# Effect of added acyl-homoserine lactones on culture supernatant proteins of a Pseudomonas aeruginosa PA14 lasI/rhlI mutant

A PA14 double mutant lacking the LasI and RhlI signal synthases cannot make the quorum-sensing signals 3-oxo-C12-homoserine lactone and C4-homoserine lactone. Supplying both signals from outside (5 µM each) during 18 h of growth in minimal medium tests which extracellular proteins depend on this signalling. Supernatant proteins were compared with the same mutant given only the DMSO vehicle.

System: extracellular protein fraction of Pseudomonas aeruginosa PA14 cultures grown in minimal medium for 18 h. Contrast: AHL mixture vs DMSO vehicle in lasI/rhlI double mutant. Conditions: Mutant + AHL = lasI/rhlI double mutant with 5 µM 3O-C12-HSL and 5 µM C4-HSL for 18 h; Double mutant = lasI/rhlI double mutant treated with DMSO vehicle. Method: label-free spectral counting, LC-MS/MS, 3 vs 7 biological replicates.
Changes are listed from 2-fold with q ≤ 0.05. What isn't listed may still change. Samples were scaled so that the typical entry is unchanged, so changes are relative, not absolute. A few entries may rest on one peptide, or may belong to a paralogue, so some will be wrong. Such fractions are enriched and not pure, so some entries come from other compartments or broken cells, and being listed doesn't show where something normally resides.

Of 916 proteins tested, 18 were higher and 54 lower in “Mutant + AHL” than in “Double mutant”.

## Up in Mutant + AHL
WP_003086731.1 – Cluster of MULTISPECIES: serralysin family metalloprotease AprA; 130x, 3/3 agree, q=8e-06
UXO47252.1 – Cluster of M4 family elastase LasB; 8.2x, 3/3 agree, q=0.009
UXO59632.1 – Wzz/FepE/Etk N-terminal domain-containing protein; 5.6x, 3/3 agree, q=0.05
UXO57363.1 – DUF4124 domain-containing protein; 4.4x, 3/3 agree, q=0.05
UXO54481.1 – Cluster of RHS repeat protein; 4.1x, 3/3 agree, q=0.03
WP_003137348.1 – Cluster of MULTISPECIES: ImpA family metalloprotease; 4x, 3/3 agree, q=0.01
UXO61902.1 – flagellar basal-body rod protein FlgF; 3.6x, 3/3 agree, q=0.04
UXO31680.1 – polysaccharide lyase family 7 protein; 3.6x, 3/3 agree, q=0.02
UXO38036.1 – prealbumin-like fold domain-containing protein; 3.4x, 3/3 agree, q=0.02
UXO62126.1 – chitin-binding protein CbpD; 3.1x, 3/3 agree, q=0.004
UXO53727.1 – 30S ribosomal protein S1; 3.1x, 3/3 agree, q=0.004
UXO47854.1 – Hsp20 family protein; 2.8x, 3/3 agree, q=0.04
UXO55993.1 – Cluster of flagellar hook-associated protein FlgK; 2.6x, 3/3 agree, q=0.03
UXO43377.1 – alpha/beta hydrolase; 2.5x, 3/3 agree, q=0.04
htpG – Chaperone protein HtpG; 2.4x, 3/3 agree, q=0.05

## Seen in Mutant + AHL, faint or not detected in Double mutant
UXO55817.1 – Cluster of hypothetical protein N8E91_19715; 3/3 replicates
UXO55196.1 – elastinolytic metalloprotease LasA; 3/3 replicates
UXO44011.1 – alkaline protease secretion protein AprF; 3/3 replicates

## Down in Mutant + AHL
UXO64995.1 – hypothetical protein N8E93_06735; 16x, 3/3 agree, q=5e-05
UXO62122.1 – DUF2059 domain-containing protein; 15x, 3/3 agree, q=0.0001
UXO54336.1 – hypothetical protein N8E95_12740; 12x, 3/3 agree, q=0.0001
EOT09835.1 – hypothetical protein CIA_05040; 12x, 3/3 agree, q=0.002
UXO49824.1 – asparaginase; 11x, 3/3 agree, q=0.0003
UXO53661.1 – 3-phosphoglycerate kinase; 10x, 3/3 agree, q=0.001
EOT10411.1 – chaperone surA; 9.3x, 3/3 agree, q=0.002
UXO42218.1 – esterase TesA; 7.6x, 3/3 agree, q=4e-05
UXO64146.1 – adenosylhomocysteinase; 7.2x, 3/3 agree, q=0.005
UXO47514.1 – sulfonate ABC transporter substrate-binding protein; 7.1x, 3/3 agree, q=0.002
UXO66025.1 – Cluster of hypothetical protein N8E93_12150; 6.8x, 3/3 agree, q=0.002
WP_003087811.1 – ATP-dependent zinc protease; 6.8x, 3/3 agree, q=0.002
EOT07808.1 – hypothetical protein CIA_05208; 5.7x, 3/3 agree, q=0.01
WP_003093697.1 – 30S ribosomal protein S5; 5.3x, 3/3 agree, q=0.01
UXO59700.1 – DUF1329 domain-containing protein; 5.2x, 3/3 agree, q=0.01
EOT14092.1 – hypothetical protein CIA_02381; 4.8x, 3/3 agree, q=0.001
spuE – Spermidine-binding periplasmic protein SpuE; 4.8x, 3/3 agree, q=0.003
UXO49559.1 – beta-ketoacyl-ACP synthase I; 4x, 3/3 agree, q=0.002
UXO51714.1 – Cluster of choline ABC transporter substrate-binding protein; 3.8x, 3/3 agree, q=0.01
UXO47233.1 – 50S ribosomal protein L19; 3.7x, 3/3 agree, q=0.005
EOT21765.1 – c4-dicarboxylate-binding protein; 3.6x, 3/3 agree, q=0.02
UXO66098.1 – aliphatic sulfonate ABC transporter substrate-binding protein; 3.6x, 3/3 agree, q=0.003
UXO65822.1 – L,D-transpeptidase family protein; 3.5x, 3/3 agree, q=0.002
UXO62084.1 – bifunctional succinylornithine transaminase/acetylornithine aminotransferase; 3.4x, 3/3 agree, q=0.007
EOT21988.1 – ABC transporter substrate-binding protein; 3.2x, 3/3 agree, q=0.002
UXO62534.1 – Cluster of ABC transporter substrate-binding protein; 3.2x, 3/3 agree, q=0.005
fpr – Ferredoxin--NADP reductase; 3.2x, 3/3 agree, q=0.01
UXO51419.1 – transporter substrate-binding domain-containing protein; 3.1x, 3/3 agree, q=0.01
WP_003091204.1 – fatty acid oxidation complex subunit alpha FadB; 3.1x, 3/3 agree, q=0.03
UXO48011.1 – beta-ketoacyl-ACP synthase II; 2.8x, 3/3 agree, q=0.04
UXO57560.1 – ABC transporter substrate-binding protein; 2.8x, 3/3 agree, q=0.03
UXO52783.1 – Cluster of DUF2796 domain-containing protein; 2.7x, 3/3 agree, q=0.05
EOT10524.1 – malate synthase G; 2.6x, 3/3 agree, q=0.01
UXO47301.1 – DUF4197 domain-containing protein; 2.6x, 3/3 agree, q=0.009
UXO34596.1 – DUF4426 domain-containing protein; 2.6x, 3/3 agree, q=0.006
WP_003140529.1 – Cluster of MULTISPECIES: lytic murein transglycosylase; 2.6x, 3/3 agree, q=0.04
UXO46694.1 – 50S ribosomal protein L22; 2.5x, 3/3 agree, q=0.04
WP_003136264.1 – hypothetical protein; 2.4x, 3/3 agree, q=0.02
UXO47862.1 – 3-isopropylmalate dehydrogenase; 2.3x, 3/3 agree, q=0.02
UXO52971.1 – Cluster of ABC transporter substrate-binding protein; 2.3x, 3/3 agree, q=0.01
UXO61351.1 – DUF4892 domain-containing protein; 2.3x, 3/3 agree, q=0.03
UXO65312.1 – flagellar biosynthesis anti-sigma factor FlgM; 2.2x, 3/3 agree, q=0.006
UXO36205.1 – ACP S-malonyltransferase; 2.2x, 3/3 agree, q=0.02
UXO45656.1 – extracellular solute-binding protein; 2.1x, 3/3 agree, q=0.02
EOT09855.1 – lysin domain-containing protein; 2.1x, 3/3 agree, q=0.04

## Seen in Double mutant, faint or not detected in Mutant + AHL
UXO41385.1 – DUF4398 domain-containing protein; 7/7 replicates
UXO35537.1 – Cluster of 3-deoxy-8-phosphooctulonate synthase; 7/7 replicates
UXO64022.1 – hypothetical protein N8E93_01645; 7/7 replicates
UXO35621.1 – alginate O-acetyltransferase AlgF; 7/7 replicates
UXO62481.1 – histidinol dehydrogenase; 7/7 replicates
UXO46713.1 – 30S ribosomal protein S4; 7/7 replicates
EOT06718.1 – ABC transporter substrate-binding protein; 7/7 replicates
WP_003093938.1 – fumarate hydratase; 7/7 replicates
UXO58850.1 – glycine betaine ABC transporter substrate-binding protein; 7/7 replicates

Adding the signals raises alkaline protease AprA, elastase LasB, the ImpA metalloprotease and CbpD. Elastase LasA and AprF, an outer-membrane component of the alkaline protease secretion system, were detected only with the signals. Proteins that fall are mostly cytoplasmic enzymes, ribosomal proteins and periplasmic transporter binding proteins, which mirrors the differences between the untreated mutant and the wild type.